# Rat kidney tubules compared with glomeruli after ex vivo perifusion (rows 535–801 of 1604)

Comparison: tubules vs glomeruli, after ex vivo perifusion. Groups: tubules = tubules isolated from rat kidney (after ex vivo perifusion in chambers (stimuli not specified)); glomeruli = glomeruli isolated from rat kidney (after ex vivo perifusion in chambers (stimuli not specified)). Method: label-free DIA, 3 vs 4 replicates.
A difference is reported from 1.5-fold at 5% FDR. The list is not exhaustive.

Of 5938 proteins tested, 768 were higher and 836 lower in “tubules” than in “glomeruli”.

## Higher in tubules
Mroh1 (Maestro heat-like repeat family member 1): 3.7x, 3/3 agree; Elmo3 (Engulfment and cell motility protein 3): 3.7x, 3/3 agree; Sfxn2 (Sidoreflexin): 3.7x, 3/3 agree; Gpd1l (Glycerol-3-phosphate dehydrogenase): 3.7x, 3/3 agree; Gsta6 (Glutathione S-transferase A6): 3.7x, 3/3 agree; Dao (D-amino-acid oxidase): 3.6x, 3/3 agree; Dbi (Acyl-CoA-binding protein): 3.6x, 3/3 agree; Dpp7 (Dipeptidyl peptidase 2): 3.6x, 3/3 agree; Ptgr2 (Prostaglandin reductase 2): 3.6x, 3/3 agree; Thnsl2 (Threonine synthase-like 2): 3.6x, 3/3 agree; Scly (Selenocysteine lyase): 3.6x, 3/3 agree; Nit2 (Omega-amidase NIT2): 3.6x, 3/3 agree; Atp6v1d (V-type proton ATPase subunit D): 3.6x, 3/3 agree.
Sptbn2 (Spectrin beta chain, non-erythrocytic 2): 3.6x, 3/3 agree; Prr15 (Proline rich 15): 3.6x, 3/3 agree; Hagh (Hydroxyacylglutathione hydrolase, mitochondrial): 3.6x, 3/3 agree; Asrgl1 (Isoaspartyl peptidase/L-asparaginase): 3.6x, 3/3 agree; Ctsc (Dipeptidyl peptidase 1): 3.5x, 3/3 agree; Slc15a2 (Solute carrier family 15 member 2): 3.5x, 3/3 agree; Coq2 (4-hydroxybenzoate polyprenyltransferase, mitochondrial): 3.5x, 3/3 agree; Ddt (D-dopachrome decarboxylase): 3.5x, 3/3 agree; Rab29 (Ras-related protein Rab-7L1): 3.5x, 3/3 agree; Ldhb (L-lactate dehydrogenase B chain): 3.5x, 3/3 agree; Acot8 (Acyl-coenzyme A thioesterase 8): 3.5x, 3/3 agree; Txnrd1 (Thioredoxin reductase 1, cytoplasmic): 3.5x, 3/3 agree; Glb1l2 (Beta-galactosidase): 3.5x, 3/3 agree.
Grhpr (Glyoxylate and hydroxypyruvate reductase): 3.5x, 3/3 agree; Fbp1 (Fructose-1,6-bisphosphatase 1): 3.5x, 3/3 agree; Ces1e (Carboxylesterase 1E): 3.4x, 3/3 agree; Plekha6 (Pleckstrin homology domain containing A6): 3.4x, 3/3 agree; Pcbd1 (Pterin-4-alpha-carbinolamine dehydratase): 3.4x, 3/3 agree; Psph (Phosphoserine phosphatase): 3.4x, 3/3 agree; Enpp5 (Ectonucleotide pyrophosphatase/phosphodiesterase family member 5): 3.4x, 3/3 agree; Ddc (Aromatic-L-amino-acid decarboxylase): 3.4x, 3/3 agree; Cryz (Quinone oxidoreductase): 3.4x, 3/3 agree; Mtarc2 (Mitochondrial amidoxime reducing component 2): 3.4x, 3/3 agree; Klhdc7a (Kelch domain containing 7A): 3.4x, 3/3 agree; Rbp4 (Retinol-binding protein 4): 3.4x, 3/3 agree; Hacl1 (2-hydroxyacyl-CoA lyase 1): 3.4x, 3/3 agree.
Galnt14 (Polypeptide N-acetylgalactosaminyltransferase): 3.4x, 3/3 agree; Mdh1 (Malate dehydrogenase, cytoplasmic): 3.4x, 3/3 agree; Tuba1c (Tubulin alpha-1C chain): 3.4x, 3/3 agree; Mcur1 (Mitochondrial calcium uniporter regulator 1): 3.4x, 3/3 agree; Pls1 (Plastin 1): 3.3x, 3/3 agree; Ndrg1 (Protein NDRG1): 3.3x, 3/3 agree; Creb1 (Cyclic AMP-responsive element-binding protein 1): 3.3x, 3/3 agree; Dtnbp1 (Dysbindin): 3.3x, 3/3 agree; Hdhd3 (Haloacid dehalogenase-like hydrolase domain-containing protein 3): 3.3x, 3/3 agree; Nudt8 (Nudix hydrolase 8): 3.3x, 3/3 agree; L3hypdh (trans-L-3-hydroxyproline dehydratase): 3.3x, 3/3 agree; Dmxl2 (Dmx-like 2): 3.3x, 3/3 agree; Clcn5 (H(+)/Cl(-) exchange transporter 5): 3.2x, 3/3 agree.
Slc38a7 (Sodium-coupled neutral amino acid transporter 7): 3.2x, 3/3 agree; Kyat3 (Kynurenine--oxoglutarate transaminase 3): 3.2x, 3/3 agree; Usp47 (Ubiquitin carboxyl-terminal hydrolase 47): 3.2x, 3/3 agree; Clcnkb (Chloride channel protein ClC-Kb): 3.2x, 3/3 agree; Cluh (Clustered mitochondria protein homolog): 3.2x, 3/3 agree; Pex1 (Peroxisomal ATPase PEX1): 3.2x, 3/3 agree; Lratd2 (LRAT domain containing 2): 3.2x, 3/3 agree; Mat2a (S-adenosylmethionine synthase isoform type-2): 3.2x, 3/3 agree; Pbld (Phenazine biosynthesis-like domain-containing protein): 3.2x, 3/3 agree; Lyz1 (Lysozyme C-1): 3.2x, 3/3 agree; Glod5 (Glyoxalase domain-containing protein 5): 3.2x, 3/3 agree; Oplah (5-oxoprolinase): 3.2x, 3/3 agree; Plpbp (Pyridoxal phosphate homeostasis protein): 3.2x, 3/3 agree.
Krt18 (Keratin, type I cytoskeletal 18): 3.2x, 3/3 agree; Hpd (4-hydroxyphenylpyruvate dioxygenase): 3.2x, 3/3 agree; Gsto1 (Glutathione S-transferase omega-1): 3.2x, 3/3 agree; Akr1b10 (Aldo-keto reductase family 1, member B8): 3.2x, 3/3 agree; Oxa1l (OXA1L, mitochondrial inner membrane protein): 3.2x, 3/3 agree; Grpel1 (GrpE protein homolog 1, mitochondrial): 3.2x, 3/3 agree; Pip4k2c (Phosphatidylinositol 5-phosphate 4-kinase type-2 gamma): 3.2x, 3/3 agree; Gstm1 (Glutathione S-transferase Mu 1): 3.2x, 3/3 agree; Apoa4 (Apolipoprotein A-IV): 3.1x, 3/3 agree; Mpc1 (Mitochondrial pyruvate carrier 1): 3.1x, 3/3 agree; Mtx3 (Metaxin): 3.1x, 3/3 agree; Agt (Angiotensinogen): 3.1x, 3/3 agree; Clmn (Calmin): 3.1x, 3/3 agree.
Fahd1 (Oxaloacetate tautomerase FAHD1, mitochondrial): 3.1x, 3/3 agree; Snx29 (Sorting nexin 29): 3.1x, 3/3 agree; Mep1b (Meprin A subunit beta): 3.1x, 3/3 agree; Aifm1 (Apoptosis-inducing factor 1, mitochondrial): 3.1x, 3/3 agree; Ndufb4l4 (NADH dehydrogenase [ubiquinone] 1 beta subcomplex subunit 4): 3.1x, 3/3 agree; Slc25a30 (Kidney mitochondrial carrier protein 1): 3.1x, 3/3 agree; Cryl1 (Lambda-crystallin homolog): 3.1x, 3/3 agree; Acadsb (Short/branched chain specific acyl-CoA dehydrogenase, mitochondrial): 3.1x, 3/3 agree; Napsa (Napsin A aspartic peptidase): 3.1x, 3/3 agree; Pgam1 (Phosphoglycerate mutase 1): 3.1x, 3/3 agree; Pdxk (Pyridoxal kinase): 3.1x, 3/3 agree; Ndufa2 (NADH dehydrogenase [ubiquinone] 1 alpha subcomplex subunit 2): 3.1x, 3/3 agree; Stoml2 (Stomatin-like protein 2, mitochondrial): 3x, 3/3 agree.
Dmac2l (ATP synthase subunit s, mitochondrial): 3x, 3/3 agree; Ddah1 (N(G),N(G)-dimethylarginine dimethylaminohydrolase 1): 3x, 3/3 agree; Dld (Dihydrolipoyl dehydrogenase, mitochondrial): 3x, 3/3 agree; Mlf2 (Myeloid leukemia factor 2): 3x, 3/3 agree; Gsta3 (Glutathione S-transferase alpha-3): 3x, 3/3 agree; Manba (Beta-mannosidase): 3x, 3/3 agree; Pef1 (Peflin): 3x, 3/3 agree; Ro60 (Ro60, Y RNA binding protein): 3x, 3/3 agree; Kyat1 (Kynurenine--oxoglutarate transaminase 1): 3x, 3/3 agree; Mri1 (Methylthioribose-1-phosphate isomerase): 3x, 3/3 agree; Ggt1 (Glutathione hydrolase 1 proenzyme): 3x, 3/3 agree; Ambp (Protein AMBP): 3x, 3/3 agree; Atp6v0a4 (V-type proton ATPase subunit a): 2.9x, 3/3 agree.
Comtd1 (Catechol-O-methyltransferase domain containing 1): 2.9x, 3/3 agree; Akr1c1 (Aldo-keto reductase family 1, member C1): 2.9x, 3/3 agree; Galk1 (galactokinase): 2.9x, 3/3 agree; Mecr (Enoyl-[acyl-carrier-protein] reductase, mitochondrial): 2.9x, 3/3 agree; Atp6v1b1 (Vacuolar proton pump subunit B): 2.9x, 3/3 agree; Pyroxd2 (Pyridine nucleotide-disulfide oxidoreductase domain-containing protein 2): 2.9x, 3/3 agree; Mfsd4b2l1 (Similar to KIAA1919 protein): 2.9x, 3/3 agree; Paqr5 (Progestin and adipoQ receptor family member 5): 2.9x, 3/3 agree; Mtrex (Mtr4 exosome RNA helicase): 2.9x, 3/3 agree; Gsta4 (Glutathione S-transferase alpha-4): 2.9x, 3/3 agree; Src (Proto-oncogene tyrosine-protein kinase Src): 2.9x, 3/3 agree; Ndufv3 (NADH dehydrogenase [ubiquinone] flavoprotein 3, mitochondrial): 2.9x, 3/3 agree; Atp5me (ATP synthase F(0) complex subunit e, mitochondrial): 2.9x, 3/3 agree.
Tmem186 (Transmembrane protein 186): 2.9x, 3/3 agree; Map2k2 (Dual specificity mitogen-activated protein kinase kinase 2): 2.9x, 3/3 agree; Ipo7 (Importin 7): 2.9x, 3/3 agree; Comt (Catechol O-methyltransferase): 2.9x, 3/3 agree; Tbc1d10a (TBC1 domain family, member 10a): 2.9x, 3/3 agree; Nme6 (Nucleoside diphosphate kinase 6): 2.9x, 3/3 agree; Pxmp2 (Peroxisomal membrane protein 2): 2.9x, 3/3 agree; Cubn (Cubilin): 2.9x, 3/3 agree; Faah (Fatty-acid amide hydrolase 1): 2.9x, 3/3 agree; Mtif2 (Translation initiation factor IF-2, mitochondrial): 2.9x, 3/3 agree; Umod (Uromodulin): 2.8x, 3/3 agree; Nit1 (Deaminated glutathione amidase): 2.8x, 3/3 agree; Mtg1 (Mitochondrial GTPase 1): 2.8x, 3/3 agree.
Agxt2 (Alanine--glyoxylate aminotransferase 2, mitochondrial): 2.8x, 3/3 agree; Aadac (Arylacetamide deacetylase): 2.8x, 3/3 agree; L2hgdh (L-2-hydroxyglutarate dehydrogenase, mitochondrial): 2.8x, 3/3 agree.

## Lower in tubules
Mfap2 (Microfibril associated protein 2): 6.2x, 3/3 agree; Clic5 (Chloride intracellular channel protein 5): 6.1x, 3/3 agree; Cbl (E3 ubiquitin-protein ligase CBL): 6.1x, 3/3 agree; Ajuba (LIM domain-containing protein ajuba): 6.1x, 2/2 agree; Igfbp7 (Insulin-like growth factor binding protein 7): 6.1x, 3/3 agree; Lama5 (Laminin subunit alpha 5): 6.1x, 3/3 agree; Ep400 (E1A binding protein p400): 6x, 2/2 agree; Tamalin (General receptor for phosphoinositides 1-associated scaffold protein): 6x, 3/3 agree; Nostrin (Nostrin): 6x, 3/3 agree; Rmnd5a (RING-type E3 ubiquitin transferase): 5.9x, 2/2 agree; Dip2b (Disco-interacting protein 2 homolog B): 5.9x, 3/3 agree; Vwa1 (von Willebrand factor A domain-containing protein 1): 5.9x, 2/2 agree; Nova2 (NOVA alternative splicing regulator 2): 5.9x, 2/2 agree; Lims1 (LIM and senescent cell antigen-like-containing domain protein): 5.8x, 3/3 agree; Nes (Nestin): 5.8x, 3/3 agree; Sbspon (Somatomedin B and thrombospondin, type 1 domain containing): 5.8x, 3/3 agree; Slc4a1 (Band 3 anion transport protein): 5.8x, 3/3 agree; Slit2 (Slit homolog 2 protein): 5.8x, 3/3 agree.
Nherf2 (Na(+)/H(+) exchange regulatory cofactor NHE-RF2): 5.8x, 3/3 agree; Fbn2 (Fibrillin 2): 5.7x, 3/3 agree; Rap2a (Ras-related protein Rap-2): 5.7x, 3/3 agree; Snrk (SNF-related serine/threonine-protein kinase): 5.7x, 3/3 agree; Ppfibp1 (PPFIA binding protein 1): 5.7x, 3/3 agree; Il6st (Interleukin-6 receptor subunit beta): 5.6x, 3/3 agree; Nebl (Nebulette): 5.6x, 3/3 agree; Npr1 (Atrial natriuretic peptide receptor 1): 5.6x, 3/3 agree; P16391 (RT1 class I histocompatibility antigen, AA alpha chain): 5.6x, 3/3 agree; C3 (Complement C3): 5.6x, 3/3 agree; Tns2 (Tensin 2): 5.6x, 3/3 agree; Slc25a24 (Solute carrier family 25 member 24): 5.5x, 3/3 agree; Fam241a (Family with sequence similarity 241 member A): 5.5x, 3/3 agree; Anxa3 (Annexin A3): 5.5x, 3/3 agree; Capn5 (Calpain-5): 5.5x, 3/3 agree; Spata13 (Spermatogenesis associated 13): 5.5x, 3/3 agree; Myo1f (Myosin IF): 5.4x, 3/3 agree; Pla2g4a (Cytosolic phospholipase A2): 5.4x, 3/3 agree.
Sntb1 (Syntrophin, beta 1): 5.4x, 3/3 agree; Vim (Vimentin): 5.4x, 3/3 agree; Clip2 (CAP-Gly domain-containing linker protein 2): 5.4x, 3/3 agree; Trip10 (Cdc42-interacting protein 4): 5.4x, 3/3 agree; Psmb10 (Proteasome subunit beta type-10): 5.3x, 3/3 agree; Ednrb (Endothelin receptor type B): 5.3x, 3/3 agree; Dock7 (Dedicator of cytokinesis 7): 5.3x, 3/3 agree; Itih1 (Inter-alpha-trypsin inhibitor heavy chain H1): 5.3x, 3/3 agree; Pold2 (DNA polymerase delta subunit 2): 5.3x, 2/2 agree; Serpinb9 (Serpin family B member 9): 5.3x, 3/3 agree; Arhgef15 (Rho guanine nucleotide exchange factor 15): 5.3x, 3/3 agree; Tjp1 (Tight junction protein ZO-1): 5.3x, 3/3 agree; Clic2 (Chloride intracellular channel protein 2): 5.3x, 3/3 agree; Tinag (Tubulointerstitial nephritis antigen): 5.3x, 3/3 agree; Oas1a (2'-5'-oligoadenylate synthase 1A): 5.2x, 3/3 agree; Nos3 (Nitric oxide synthase 3): 5.2x, 3/3 agree; Itgav (Integrin subunit alpha V): 5.2x, 3/3 agree; Kank4 (KN motif and ankyrin repeat domains 4): 5.2x, 3/3 agree.
Abcc1 (Multidrug resistance-associated protein 1): 5.2x, 3/3 agree; Mta1 (Metastasis-associated protein MTA1): 5.2x, 3/3 agree; Sparc (SPARC): 5.2x, 3/3 agree; Apol11a (Apolipoprotein L 11a): 5.2x, 3/3 agree; Mgat5 (Alpha-1,6-mannosylglycoprotein 6-beta-N-acetylglucosaminyltransferase A): 5.1x, 3/3 agree; Pard3b (Par-3 family cell polarity regulator beta): 5.1x, 3/3 agree; Stat2 (Signal transducer and activator of transcription): 5.1x, 3/3 agree; Smchd1 (Structural maintenance of chromosomes flexible hinge domain containing 1): 5.1x, 2/2 agree; Ifit1 (Interferon-induced protein with tetratricopeptide repeats 1): 5.1x, 2/2 agree; Rem1 (GTP-binding protein): 5.1x, 3/3 agree; Arhgef2 (Rho guanine nucleotide exchange factor 2): 5.1x, 3/3 agree; Septin2 (Septin-2): 5.1x, 3/3 agree; Epn2 (Epsin-2): 5.1x, 3/3 agree; Mertk (Tyrosine-protein kinase Mer): 5.1x, 3/3 agree; Myo5c (Myosin VC): 5.1x, 3/3 agree; Jam3 (Junctional adhesion molecule C): 5x, 3/3 agree; Erg (ETS transcription factor ERG): 5x, 3/3 agree; Nf1 (Neurofibromin): 5x, 3/3 agree.
B9d2 (B9 domain-containing protein 2): 5x, 3/3 agree; Tnks1bp1 (Tankyrase 1 binding protein 1): 5x, 3/3 agree; Dapk3 (Death-associated protein kinase 3): 5x, 3/3 agree; Arhgap29 (Rho GTPase-activating protein 29): 5x, 3/3 agree; Alcam (CD166 antigen): 5x, 3/3 agree; ifitm3 (Interferon-induced transmembrane protein 3): 4.9x, 3/3 agree; Angptl2 (Angiopoietin-like 2): 4.9x, 2/2 agree; Anxa2 (Annexin A2): 4.9x, 3/3 agree; Myo1b (Unconventional myosin-Ib): 4.9x, 3/3 agree; Abi3 (ABI family, member 3): 4.9x, 3/3 agree; Icam2 (Intercellular adhesion molecule 2): 4.9x, 3/3 agree; Col1a1 (Collagen alpha-1(I) chain): 4.9x, 3/3 agree; Fhod1 (Formin homology 2 domain containing 1): 4.9x, 3/3 agree; Pdlim4 (PDZ and LIM domain protein 4): 4.9x, 3/3 agree; Acp5 (Tartrate-resistant acid phosphatase type 5): 4.8x, 3/3 agree; Csf1 (Macrophage colony-stimulating factor 1): 4.8x, 3/3 agree; Cd48 (CD48 antigen): 4.8x, 3/3 agree; Cpne1 (Copine-1): 4.8x, 3/3 agree.
Dysf (Dysferlin): 4.8x, 3/3 agree; Coro1a (Coronin-1A): 4.8x, 3/3 agree; Icam1 (Intercellular adhesion molecule 1): 4.8x, 3/3 agree; Igh-1a (Ig gamma-2B chain C region): 4.8x, 3/3 agree; Bcam (Basal cell adhesion molecule): 4.8x, 3/3 agree; Prelp (Prolargin): 4.8x, 3/3 agree; Ada (Adenosine deaminase): 4.8x, 3/3 agree; Akap12 (A-kinase anchor protein 12): 4.8x, 3/3 agree; Tmcc3 (Transmembrane and coiled-coil domain family 3): 4.8x, 2/2 agree; Ppfia1 (PTPRF interacting protein alpha 1): 4.8x, 3/3 agree; Jam2 (Junctional adhesion molecule 2): 4.7x, 2/2 agree; Tacc1 (Transforming, acidic coiled-coil containing protein 1): 4.7x, 3/3 agree; Itga5 (Integrin subunit alpha 5): 4.7x, 3/3 agree; Rcsd1 (RCSD domain containing 1): 4.7x, 3/3 agree; Sun1 (Sad1 and UNC84 domain containing 1): 4.7x, 3/3 agree; Cttnbp2nl (CTTNBP2 N-terminal like): 4.7x, 3/3 agree; Crybg3 (Crystallin beta-gamma domain containing 3): 4.6x, 3/3 agree; Itih4 (Inter-alpha-trypsin inhibitor heavy chain 4): 4.6x, 3/3 agree.
Exoc3l2 (Exocyst complex component 3-like 2): 4.6x, 3/3 agree; Elmo2 (Engulfment and cell motility 2): 4.6x, 3/3 agree; Mocs1 (Molybdenum cofactor synthesis 1): 4.6x, 3/3 agree; Plg (Plasminogen): 4.6x, 3/3 agree; Smad5 (Mothers against decapentaplegic homolog 5): 4.6x, 2/2 agree; Ephb4 (receptor protein-tyrosine kinase): 4.5x, 3/3 agree; Itgb1 (Integrin beta-1): 4.5x, 3/3 agree; Srgap2 (SLIT-ROBO Rho GTPase-activating protein 2): 4.5x, 3/3 agree; Cpne7 (Copine-7): 4.5x, 3/3 agree; Zdhhc20 (Palmitoyltransferase): 4.5x, 3/3 agree; Mapk12 (Mitogen-activated protein kinase 12): 4.5x, 3/3 agree; Crp (C-reactive protein): 4.5x, 2/2 agree; Ehd3 (EH domain-containing protein 3): 4.5x, 3/3 agree; Smurf2 (E3 ubiquitin-protein ligase): 4.5x, 3/3 agree; Trappc13 (Trafficking protein particle complex subunit 13): 4.5x, 3/3 agree; Dbn1 (Drebrin): 4.4x, 3/3 agree; Pecam1 (Platelet endothelial cell adhesion molecule): 4.4x, 3/3 agree; Myo1e (Unconventional myosin-Ie): 4.4x, 3/3 agree.
Lamc1 (Laminin subunit gamma 1): 4.4x, 3/3 agree; Fmnl3 (Formin-like 3): 4.4x, 3/3 agree; Golim4 (Golgi integral membrane protein 4): 4.4x, 3/3 agree; Mcam (Cell surface glycoprotein MUC18): 4.4x, 3/3 agree; Actn1 (Alpha-actinin-1): 4.4x, 3/3 agree; Ptgfrn (Prostaglandin F2 receptor negative regulator): 4.4x, 3/3 agree; Kpna5 (Importin subunit alpha-6): 4.4x, 3/3 agree; Pdlim1 (PDZ and LIM domain protein 1): 4.3x, 3/3 agree.